== Protein abundance in human A375 melanoma cells exposed to fibroblast-conditioned medium [1-464 of 929] ==

A375 melanoma cells were incubated for 24 hours in medium containing 20% conditioned medium from unstimulated Hs68 human dermal fibroblasts, collected after the fibroblasts had spent a day in serum-free medium. This condition is the reference for cells given medium from fibroblasts that had first been primed with melanoma-secreted factors. Whole-cell lysates were analysed by label-free proteomics.

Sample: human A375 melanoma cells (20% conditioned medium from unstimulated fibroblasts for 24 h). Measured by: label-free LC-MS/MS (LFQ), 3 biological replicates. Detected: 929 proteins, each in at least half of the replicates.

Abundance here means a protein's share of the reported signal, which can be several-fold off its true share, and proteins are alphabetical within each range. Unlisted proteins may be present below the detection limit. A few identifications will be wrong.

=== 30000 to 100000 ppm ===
- ACTG1, Actin, cytoplasmic 2

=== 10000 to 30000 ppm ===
- ANXA1, Annexin A1
- CFL1, Cofilin-1
- EEF1A1P5/EEF1A1, Putative elongation factor 1-alpha-like 3
- ENO1, Alpha-enolase
- HSP90AB1, Heat shock protein HSP 90-beta
- HSP90B1, Endoplasmin
- HSPD1, 60 kDa heat shock protein, mitochondrial
- PGK1, Phosphoglycerate kinase 1
- PKM, Pyruvate kinase PKM
- PYGB, Glycogen phosphorylase, brain form
- TPI1, Triosephosphate isomerase
- TUBA1A/TUBA1C/TUBA1B/…, Tubulin alpha-1A chain
- TUBB, Tubulin beta chain
- VIM, Vimentin

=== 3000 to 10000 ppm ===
- ACTN4, Alpha-actinin-4
- ALDOA, Fructose-bisphosphate aldolase A
- ANXA2/ANXA2P2, Annexin A2
- ANXA5, Annexin A5
- ATP5F1A, ATP synthase F(1) complex subunit alpha, mitochondrial
- CCT3, T-complex protein 1 subunit gamma
- CCT5, T-complex protein 1 subunit epsilon
- CCT6A, T-complex protein 1 subunit zeta
- CLTC, Clathrin heavy chain 1
- EEF2, Elongation factor 2
- EIF5A/EIF5AL1/EIF5A2, Eukaryotic translation initiation factor 5A-1
- FASN, Fatty acid synthase
- GAPDH, Glyceraldehyde-3-phosphate dehydrogenase
- HNRNPA2B1, Heterogeneous nuclear ribonucleoproteins A2/B1
- HNRNPK, Heterogeneous nuclear ribonucleoprotein K
- HSP90AA1, Heat shock protein HSP 90-alpha
- HSPA5, Endoplasmic reticulum chaperone BiP
- HSPA8, Heat shock cognate 71 kDa protein
- LDHA, L-lactate dehydrogenase A chain
- LDHB, L-lactate dehydrogenase B chain
- LMNA, Prelamin-A/C
- MAGEA4, Melanoma-associated antigen 4
- MDH2, Malate dehydrogenase, mitochondrial
- MTAP, S-methyl-5'-thioadenosine phosphorylase
- NCL, Nucleolin
- NIBAN2, Protein Niban 2
- NME2/NME1, Nucleoside diphosphate kinase B
- P4HB, Protein disulfide-isomerase
- PARK7, Parkinson disease protein 7
- PDIA3, Protein disulfide-isomerase A3
- PDIA4, Protein disulfide-isomerase A4
- PLEC, Plectin
- PPIA, Peptidyl-prolyl cis-trans isomerase A
- PPIB, Peptidyl-prolyl cis-trans isomerase B
- PRDX4, Peroxiredoxin-4
- PRDX6, Peroxiredoxin-6
- PRKCSH, Glucosidase 2 subunit beta
- PTMA, Prothymosin alpha
- RPL11, Large ribosomal subunit protein uL5
- RPL4, Large ribosomal subunit protein uL4
- RPL6, Large ribosomal subunit protein eL6
- RPLP2, Large ribosomal subunit protein P2
- RPS10, Small ribosomal subunit protein eS10
- RPS16, Small ribosomal subunit protein uS9
- RPS2, Small ribosomal subunit protein uS5
- RPS20, Small ribosomal subunit protein uS10
- RPS3, Small ribosomal subunit protein uS3
- RPS4X/RPS4Y2/RPS4Y1, Small ribosomal subunit protein eS4, X isoform
- RPS6, Small ribosomal subunit protein eS6
- RPS7, Small ribosomal subunit protein eS7
- RPS9, Small ribosomal subunit protein uS4
- RPSA, Small ribosomal subunit protein uS2
- TKT, Transketolase
- TUFM, Elongation factor Tu, mitochondrial
- UBA1, Ubiquitin-like modifier-activating enzyme 1
- VCP, Transitional endoplasmic reticulum ATPase
- YWHAE, 14-3-3 protein epsilon
- YWHAZ, 14-3-3 protein zeta/delta

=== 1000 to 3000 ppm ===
- ACADVL, Very long-chain specific acyl-CoA dehydrogenase, mitochondrial
- ACAT1, Acetyl-CoA acetyltransferase, mitochondrial
- ACLY, ATP-citrate synthase
- ACOT7, Cytosolic acyl coenzyme A thioester hydrolase
- AHNAK, Neuroblast differentiation-associated protein AHNAK
- AK2, Adenylate kinase 2, mitochondrial
- ARF3/ARF1, ADP-ribosylation factor 3
- ARHGDIA, Rho GDP-dissociation inhibitor 1
- ATIC, Bifunctional purine biosynthesis protein ATIC
- ATP1A1, Sodium/potassium-transporting ATPase subunit alpha-1
- ATP5F1B, ATP synthase F(1) complex subunit beta, mitochondrial
- C1QBP, Complement component 1 Q subcomponent-binding protein, mitochondrial
- CACYBP, Calcyclin-binding protein
- CALM3/CALM2/CALM1, Calmodulin-3
- CALR, Calreticulin
- CALU, Calumenin
- CAND1, Cullin-associated NEDD8-dissociated protein 1
- CANX, Calnexin
- CAP1, Adenylyl cyclase-associated protein 1
- CBX3, Chromobox protein homolog 3
- CCT2, T-complex protein 1 subunit beta
- CCT4, T-complex protein 1 subunit delta
- CCT7, T-complex protein 1 subunit eta
- CCT8, T-complex protein 1 subunit theta
- CSPG4, Chondroitin sulfate proteoglycan 4
- CYCS, Cytochrome c
- DARS1, Aspartate--tRNA ligase, cytoplasmic
- DDX1, ATP-dependent RNA helicase DDX1
- DHX9, ATP-dependent RNA helicase A
- DSTN, Destrin
- EEF1G, Elongation factor 1-gamma
- EIF4A1/EIF4A2, Eukaryotic initiation factor 4A-I
- ETFB, Electron transfer flavoprotein subunit beta
- ETHE1, Persulfide dioxygenase ETHE1, mitochondrial
- FKBP4, Peptidyl-prolyl cis-trans isomerase FKBP4
- FLNA, Filamin-A
- FSCN1, Fascin
- GANAB, Neutral alpha-glucosidase AB
- GCN1, Stalled ribosome sensor GCN1
- GDI2, Rab GDP dissociation inhibitor beta
- GLUD1/GLUD2, Glutamate dehydrogenase 1, mitochondrial
- GSTO1, Glutathione S-transferase omega-1
- GSTP1, Glutathione S-transferase P
- H1-2/H1-4, Histone H1.2
- HADHA, Trifunctional enzyme subunit alpha, mitochondrial
- HARS1, Histidine--tRNA ligase, cytoplasmic
- HDGF, Hepatoma-derived growth factor
- HINT1, Adenosine 5'-monophosphoramidase HINT1
- HMGB1/HMGB1P1, High mobility group protein B1
- HNRNPA1/HNRNPA1L2, Heterogeneous nuclear ribonucleoprotein A1
- HNRNPD, Heterogeneous nuclear ribonucleoprotein D0
- HNRNPM, Heterogeneous nuclear ribonucleoprotein M
- HNRNPR, Heterogeneous nuclear ribonucleoprotein R
- HNRNPU, Heterogeneous nuclear ribonucleoprotein U
- HSD17B10, 3-hydroxyacyl-CoA dehydrogenase type-2
- HSPA1B/HSPA1A/HSPA7/…, Heat shock 70 kDa protein 1B
- HSPA4, Heat shock 70 kDa protein 4
- HSPE1, 10 kDa heat shock protein, mitochondrial
- HYOU1, Hypoxia up-regulated protein 1
- ILF3, Interleukin enhancer-binding factor 3
- IMPDH2, Inosine-5'-monophosphate dehydrogenase 2
- KPNB1, Importin subunit beta-1
- LARS1, Leucine--tRNA ligase, cytoplasmic
- MSN/RDX/EZR, Moesin
- NAP1L4, Nucleosome assembly protein 1-like 4
- NES, Nestin
- NUDC, Nuclear migration protein nudC
- PA2G4, Proliferation-associated protein 2G4
- PAGE5, P antigen family member 5
- PAICS, Bifunctional phosphoribosylaminoimidazole carboxylase/phosphoribosylaminoimidazole succinocarboxamide synthetase
- PDIA6, Protein disulfide-isomerase A6
- PHGDH, D-3-phosphoglycerate dehydrogenase
- PPP2R1A, Serine/threonine-protein phosphatase 2A 65 kDa regulatory subunit A alpha isoform
- PRDX1, Peroxiredoxin-1
- PRDX2, Peroxiredoxin-2
- PRDX3, Thioredoxin-dependent peroxide reductase, mitochondrial
- PRKDC, DNA-dependent protein kinase catalytic subunit
- PSAP, Prosaposin
- PSMB1, Proteasome subunit beta type-1
- PTMS, Parathymosin
- RAB1A/RAB1B, Ras-related protein Rab-1A
- RACK1, Small ribosomal subunit protein RACK1
- RAN, GTP-binding nuclear protein Ran
- RARS1, Arginine--tRNA ligase, cytoplasmic
- RCC2, Protein RCC2
- RHOC, Rho-related GTP-binding protein RhoC
- RPL10A, Large ribosomal subunit protein uL1
- RPL12, Large ribosomal subunit protein uL11
- RPL13, Large ribosomal subunit protein eL13
- RPL13AP3/RPL13A, Putative ribosomal protein uL13-like
- RPL14, Large ribosomal subunit protein eL14
- RPL15, Large ribosomal subunit protein eL15
- RPL18, Large ribosomal subunit protein eL18
- RPL21, Large ribosomal subunit protein eL21
- RPL23, Large ribosomal subunit protein uL14
- RPL23A, Large ribosomal subunit protein uL23
- RPL24, Large ribosomal subunit protein eL24
- RPL26/RPL26L1, Large ribosomal subunit protein uL24
- RPL27, Large ribosomal subunit protein eL27
- RPL28, Large ribosomal subunit protein eL28
- RPL3, Large ribosomal subunit protein uL3
- RPL30, Large ribosomal subunit protein eL30
- RPL34, Large ribosomal subunit protein eL34
- RPL35A, Large ribosomal subunit protein eL33
- RPL38, Large ribosomal subunit protein eL38
- RPL5, Large ribosomal subunit protein uL18
- RPL7, Large ribosomal subunit protein uL30
- RPL8, Large ribosomal subunit protein uL2
- RPLP0, Large ribosomal subunit protein uL10
- RPS11, Small ribosomal subunit protein uS17
- RPS12, Small ribosomal subunit protein eS12
- RPS13, Small ribosomal subunit protein uS15
- RPS14, Small ribosomal subunit protein uS11
- RPS15A, Small ribosomal subunit protein uS8
- RPS18, Small ribosomal subunit protein uS13
- RPS21, Small ribosomal subunit protein eS21
- RPS24, Small ribosomal subunit protein eS24
- RPS26/RPS26P11, Small ribosomal subunit protein eS26
- RPS27, Small ribosomal subunit protein eS27
- RPS27A/UBA52/UBB/…, Ubiquitin-ribosomal protein eS31 fusion protein
- RPS3A, Small ribosomal subunit protein eS1
- RPS8, Small ribosomal subunit protein eS8
- RUVBL1, RuvB-like 1
- RUVBL2, RuvB-like 2
- SERBP1, SERPINE1 mRNA-binding protein 1
- SERPINH1, Serpin H1
- SHMT2, Serine hydroxymethyltransferase, mitochondrial
- SND1, Staphylococcal nuclease domain-containing protein 1
- SNRPB/SNRPN, Small nuclear ribonucleoprotein-associated proteins B and B'
- SRSF1, Serine/arginine-rich splicing factor 1
- ST13/ST13P4/ST13P5, Hsc70-interacting protein
- STIP1, Stress-induced-phosphoprotein 1
- STMN1, Stathmin
- TALDO1, Transaldolase
- TCP1, T-complex protein 1 subunit alpha
- TLN1, Talin-1
- TPD52L2, Tumor protein D54
- TPM4, Tropomyosin alpha-4 chain
- TPT1, Translationally-controlled tumor protein
- TRIM28, Transcription intermediary factor 1-beta
- TXNDC17, Thioredoxin domain-containing protein 17
- UBA2, SUMO-activating enzyme subunit 2
- UBE2N, Ubiquitin-conjugating enzyme E2 N
- XRCC5, X-ray repair cross-complementing protein 5
- XRCC6, X-ray repair cross-complementing protein 6
- YWHAG, 14-3-3 protein gamma

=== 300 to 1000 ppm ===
- AARS1, Alanine--tRNA ligase, cytoplasmic
- ABHD10, Palmitoyl-protein thioesterase ABHD10, mitochondrial
- ACTR3, Actin-related protein 3
- AHCY, Adenosylhomocysteinase
- AHSA1, Activator of 90 kDa heat shock protein ATPase homolog 1
- AIFM1, Apoptosis-inducing factor 1, mitochondrial
- AIMP1, Aminoacyl tRNA synthase complex-interacting multifunctional protein 1
- AIP, AH receptor-interacting protein
- AKR1A1, Aldo-keto reductase family 1 member A1
- ALDH18A1, Delta-1-pyrroline-5-carboxylate synthase
- ALDH1A3, Retinaldehyde dehydrogenase 3
- ALDH7A1, Alpha-aminoadipic semialdehyde dehydrogenase
- ANP32A, Acidic leucine-rich nuclear phosphoprotein 32 family member A
- ANXA11, Annexin A11
- ANXA4, Annexin A4
- APMAP, Adipocyte plasma membrane-associated protein
- APRT, Adenine phosphoribosyltransferase
- ARCN1, Coatomer subunit delta
- ATOX1, Copper transport protein ATOX1
- ATP2A2/ATP2A1/ATP2A3, Sarcoplasmic/endoplasmic reticulum calcium ATPase 2
- ATP5F1C, ATP synthase F(1) complex subunit gamma, mitochondrial
- ATP5PO, ATP synthase peripheral stalk subunit OSCP, mitochondrial
- CAD, Multifunctional protein CAD
- CAPS, Calcyphosin
- CD44, CD44 antigen
- CDC37, Hsp90 co-chaperone Cdc37
- CKAP4, Cytoskeleton-associated protein 4
- CKAP5, Cytoskeleton-associated protein 5
- CLIC1, Chloride intracellular channel protein 1
- CLIC4, Chloride intracellular channel protein 4
- CMPK1, UMP-CMP kinase
- CNP, 2',3'-cyclic-nucleotide 3'-phosphodiesterase
- CNPY2, Protein canopy homolog 2
- COLGALT1, Procollagen galactosyltransferase 1
- COPA, Coatomer subunit alpha
- COPG1, Coatomer subunit gamma-1
- COPZ1, Coatomer subunit zeta-1
- CORO1B, Coronin-1B
- COX17, Cytochrome c oxidase copper chaperone
- CPSF6, Cleavage and polyadenylation specificity factor subunit 6
- CRYZ, Quinone oxidoreductase
- CS, Citrate synthase, mitochondrial
- CSE1L, Exportin-2
- CTBP1, C-terminal-binding protein 1
- CTPS1, CTP synthase 1
- DCPS, m7GpppX diphosphatase
- DDT/DDTL, D-dopachrome decarboxylase
- DDX3X/DDX3Y, ATP-dependent RNA helicase DDX3X
- DDX5, Probable ATP-dependent RNA helicase DDX5
- DHX15, ATP-dependent RNA helicase DHX15
- DLD, Dihydrolipoyl dehydrogenase, mitochondrial
- DNAJB1, DnaJ homolog subfamily B member 1
- DNM1L, Dynamin-1-like protein
- DPYSL2, Dihydropyrimidinase-related protein 2
- DYNC1H1, Cytoplasmic dynein 1 heavy chain 1
- ECH1, Delta(3,5)-Delta(2,4)-dienoyl-CoA isomerase, mitochondrial
- EEF1D, Elongation factor 1-delta
- EFTUD2, 116 kDa U5 small nuclear ribonucleoprotein component
- EIF2S1, Eukaryotic translation initiation factor 2 subunit 1
- EIF2S2, Eukaryotic translation initiation factor 2 subunit 2
- EIF3A, Eukaryotic translation initiation factor 3 subunit A
- EIF3B, Eukaryotic translation initiation factor 3 subunit B
- EIF3C/EIF3CL, Eukaryotic translation initiation factor 3 subunit C
- EIF3D, Eukaryotic translation initiation factor 3 subunit D
- EIF3E, Eukaryotic translation initiation factor 3 subunit E
- EIF3F, Eukaryotic translation initiation factor 3 subunit F
- EIF3I, Eukaryotic translation initiation factor 3 subunit I
- EIF4G1, Eukaryotic translation initiation factor 4 gamma 1
- EIF4H, Eukaryotic translation initiation factor 4H
- EIF5, Eukaryotic translation initiation factor 5
- EPRS1, Bifunctional glutamate/proline--tRNA ligase
- ESYT1, Extended synaptotagmin-1
- ETF1, Eukaryotic peptide chain release factor subunit 1
- ETFA, Electron transfer flavoprotein subunit alpha, mitochondrial
- FABP5, Fatty acid-binding protein 5
- FARSB, Phenylalanine--tRNA ligase beta subunit
- FH, Fumarate hydratase, mitochondrial
- FKBP10, Peptidyl-prolyl cis-trans isomerase FKBP10
- FKBP2, Peptidyl-prolyl cis-trans isomerase FKBP2
- FUBP1, Far upstream element-binding protein 1
- FUS/TAF15, RNA-binding protein FUS
- G6PD, Glucose-6-phosphate 1-dehydrogenase
- GALE, UDP-glucose 4-epimerase
- GARS1, Glycine--tRNA ligase
- GART, Trifunctional purine biosynthetic protein adenosine-3
- GLO1, Lactoylglutathione lyase
- GLRX3, Glutaredoxin-3
- GMPS, GMP synthase [glutamine-hydrolyzing]
- GNAI2/GNAI1/GNAI3, Guanine nucleotide-binding protein G(i) subunit alpha-2
- GNB1, Guanine nucleotide-binding protein G(I)/G(S)/G(T) subunit beta-1
- GNG12, Guanine nucleotide-binding protein G(I)/G(S)/G(O) subunit gamma-12
- GOT2, Aspartate aminotransferase, mitochondrial
- GPD2, Glycerol-3-phosphate dehydrogenase, mitochondrial
- GSPT1/GSPT2, Eukaryotic peptide chain release factor GTP-binding subunit ERF3A
- GSS, Glutathione synthetase
- H2BC13/H2BC14/H2BC15/…, Histone H2B type 1-L
- HLA-B, HLA class I histocompatibility antigen, B alpha chain
- HNRNPA3, Heterogeneous nuclear ribonucleoprotein A3
- HNRNPAB, Heterogeneous nuclear ribonucleoprotein A/B
- HNRNPF, Heterogeneous nuclear ribonucleoprotein F
- HNRNPH1, Heterogeneous nuclear ribonucleoprotein H
- HNRNPUL2, Heterogeneous nuclear ribonucleoprotein U-like protein 2
- HPCAL1/HPCA/NCALD, Hippocalcin-like protein 1
- HPRT1, Hypoxanthine-guanine phosphoribosyltransferase
- HSPA9, Stress-70 protein, mitochondrial
- HSPB1, Heat shock protein beta-1
- HSPH1, Heat shock protein 105 kDa
- HUWE1, E3 ubiquitin-protein ligase HUWE1
- IARS1, Isoleucine--tRNA ligase, cytoplasmic
- IARS2, Isoleucine--tRNA ligase, mitochondrial
- ILF2, Interleukin enhancer-binding factor 2
- IPO5, Importin-5
- KARS1, Lysine--tRNA ligase
- KHSRP, Far upstream element-binding protein 2
- LAP3, Cytosol aminopeptidase
- LONP1, Lon protease homolog, mitochondrial
- LRPPRC, Leucine-rich PPR motif-containing protein, mitochondrial
- LRRC47, Leucine-rich repeat-containing protein 47
- LTA4H, Leukotriene A-4 hydrolase
- LYPLA1, Acyl-protein thioesterase 1
- LYPLA2, Acyl-protein thioesterase 2
- MAGEB4/MAGEB10/MAGEB1/…, Melanoma-associated antigen B4
- MAGED2, Melanoma-associated antigen D2
- MAP4, Microtubule-associated protein 4
- MARCKS, Myristoylated alanine-rich C-kinase substrate
- MAT2A, S-adenosylmethionine synthase isoform type-2
- MAT2B, Methionine adenosyltransferase 2 subunit beta
- MDH1, Malate dehydrogenase, cytoplasmic
- MTDH, Protein LYRIC
- MTHFD1, C-1-tetrahydrofolate synthase, cytoplasmic
- MVP, Major vault protein
- MYBBP1A, Myb-binding protein 1A
- MYH9, Myosin-9
- MYL12A/MYL12B/MYL9, Myosin regulatory light chain 12A
- NANS, N-acetylneuraminate-9-phosphate synthase
- NARS1, Asparagine--tRNA ligase, cytoplasmic
- NAXE, NAD(P)H-hydrate epimerase
- NEDD8, Ubiquitin-like protein NEDD8
- NFKB2, Nuclear factor NF-kappa-B p100 subunit
- NONO, Non-POU domain-containing octamer-binding protein
- NUCKS1, Nuclear ubiquitous casein and cyclin-dependent kinase substrate 1
- NUDT5, ADP-sugar pyrophosphatase
- OTUB1, Ubiquitin thioesterase OTUB1
- OXSR1, Serine/threonine-protein kinase OSR1
- PABPC1/PABPC3, Polyadenylate-binding protein 1
- PABPC4, Polyadenylate-binding protein 4
- PAGE2/PAGE2B, P antigen family member 2
- PAPSS1, Bifunctional 3'-phosphoadenosine 5'-phosphosulfate synthase 1
- PAPSS2, Bifunctional 3'-phosphoadenosine 5'-phosphosulfate synthase 2
- PARP1, Poly [ADP-ribose] polymerase 1
- PCNA, Proliferating cell nuclear antigen
- PDHA1, Pyruvate dehydrogenase E1 component subunit alpha, somatic form, mitochondrial
- PDHB, Pyruvate dehydrogenase E1 component subunit beta, mitochondrial
- PFAS, Phosphoribosylformylglycinamidine synthase
- PFDN2, Prefoldin subunit 2
- PFKP, ATP-dependent 6-phosphofructokinase, platelet type
- PGAM1, Phosphoglycerate mutase 1
- PGD, 6-phosphogluconate dehydrogenase, decarboxylating
- PGLS, 6-phosphogluconolactonase
- PGM1, Phosphoglucomutase-1
- PLOD1, Procollagen-lysine,2-oxoglutarate 5-dioxygenase 1
- PLOD3, Multifunctional procollagen lysine hydroxylase and glycosyltransferase LH3
- PMPCB, Mitochondrial-processing peptidase subunit beta
- PNP, Purine nucleoside phosphorylase
- PPM1G, Protein phosphatase 1G
- PRMT1, Protein arginine N-methyltransferase 1
- PRPF8, Pre-mRNA-processing-splicing factor 8
- PRPS1/PRPS2/PRPS1L1, Ribose-phosphate pyrophosphokinase 1
- PSMA2, Proteasome subunit alpha type-2
- PSMA3, Proteasome subunit alpha type-3
- PSMA4, Proteasome subunit alpha type-4
- PSMA5, Proteasome subunit alpha type-5
- PSMA6, Proteasome subunit alpha type-6
- PSMA7, Proteasome subunit alpha type-7
- PSMB7, Proteasome subunit beta type-7
- PSMC2, 26S proteasome regulatory subunit 7
- PSMC3, 26S proteasome regulatory subunit 6A
- PSMC5, 26S proteasome regulatory subunit 8
- PSMD1, 26S proteasome non-ATPase regulatory subunit 1
- PSMD13, 26S proteasome non-ATPase regulatory subunit 13
- PSMD2, 26S proteasome non-ATPase regulatory subunit 2
- PSMD7, 26S proteasome non-ATPase regulatory subunit 7
- PSME1, Proteasome activator complex subunit 1
- PSME2, Proteasome activator complex subunit 2
- PTBP1, Polypyrimidine tract-binding protein 1
- PUF60, Poly(U)-binding-splicing factor PUF60
- PXN, Paxillin
- PYGL, Glycogen phosphorylase, liver form
- QARS1, Glutamine--tRNA ligase
- QDPR, Dihydropteridine reductase
- RAB10/RAB13, Ras-related protein Rab-10
- RAB11A/RAB11B, Ras-related protein Rab-11A
- RAB21, Ras-related protein Rab-21
- RAB2A/RAB2B, Ras-related protein Rab-2A
- RAB5C/RAB5B/RAB5A, Ras-related protein Rab-5C
- RAC1/RAC2/CDC42/…, Ras-related C3 botulinum toxin substrate 1
- RBBP4/RBBP7, Histone-binding protein RBBP4
- RCN1, Reticulocalbin-1
- RNH1, Ribonuclease inhibitor
- RNPEP, Aminopeptidase B
- RPL10/RPL10L, Large ribosomal subunit protein uL16
- RPL18A, Large ribosomal subunit protein eL20
- RPL7A, Large ribosomal subunit protein eL8
- RPL9, Large ribosomal subunit protein uL6
- RPN1, Dolichyl-diphosphooligosaccharide--protein glycosyltransferase subunit 1
- RPS17, Small ribosomal subunit protein eS17
- RPS19, Small ribosomal subunit protein eS19
- RRP12, RRP12-like protein
- RTN4, Reticulon-4
- S100A4, Protein S100-A4
- SAE1, SUMO-activating enzyme subunit 1
- SART3, Spliceosome associated factor 3, U4/U6 recycling protein
- SEC61B, Protein transport protein Sec61 subunit beta
- SF3B1, Splicing factor 3B subunit 1
- SLC25A6, ADP/ATP translocase 3
- SNRNP200, U5 small nuclear ribonucleoprotein 200 kDa helicase
- SPTAN1, Spectrin alpha chain, non-erythrocytic 1
- SPTBN1, Spectrin beta chain, non-erythrocytic 1
- SRI, Sorcin
- SRM, Spermidine synthase
- SRSF2, Serine/arginine-rich splicing factor 2
- SSB, Lupus La protein
- STARD9/KIF1C/KIF16B/…, StAR-related lipid transfer protein 9
- STRAP, Serine-threonine kinase receptor-associated protein
- TARS1, Threonine--tRNA ligase 1, cytoplasmic
- TKFC, Triokinase/FMN cyclase
- TMA7, Translation machinery-associated protein 7
- TMEM43, Transmembrane protein 43
- TOMM34, Mitochondrial import receptor subunit TOM34
- TPM3, Tropomyosin alpha-3 chain
- TRAP1, Heat shock protein 75 kDa, mitochondrial
- TUBB3, Tubulin beta-3 chain
- TWF2, Twinfilin-2
- TXNDC12, Thioredoxin domain-containing protein 12
- TXNDC5, Thioredoxin domain-containing protein 5
- U2AF2, Splicing factor U2AF 65 kDa subunit
- UBE2I, SUMO-conjugating enzyme UBC9
- UGGT1, UDP-glucose:glycoprotein glucosyltransferase 1
- USP5, Ubiquitin carboxyl-terminal hydrolase 5
- VAT1L, Synaptic vesicle membrane protein VAT-1 homolog-like
- WDR1, WD repeat-containing protein 1
- XPO1, Exportin-1
- YARS1, Tyrosine--tRNA ligase, cytoplasmic
- YTHDF1/YTHDF3, YTH domain-containing family protein 1
- YWHAQ, 14-3-3 protein theta

The cancer-testis antigen MAGEA4 and the intermediate filament nestin are detected, consistent with the melanoma origin of the cells. Glycolytic enzymes, chaperones and many ribosomal proteins are prominent among the most abundant proteins.